# mpc2b – Mitochondrial pyruvate carrier in Danio rerio

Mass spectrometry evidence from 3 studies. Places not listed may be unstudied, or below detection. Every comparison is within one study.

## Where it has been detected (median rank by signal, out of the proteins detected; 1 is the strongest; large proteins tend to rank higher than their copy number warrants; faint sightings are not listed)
* larva  rank 1400 of 6000 (1 study)
* PAC2 cells  rank 2500 of 6400 (1 study)
* liver  rank 3100 of 5200 (1 study)

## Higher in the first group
* zebrafish PAC2 embryonic cell line cultured cells; day 28 (late stationary phase) vs day 4 (early exponential phase): 1.7× (n=3)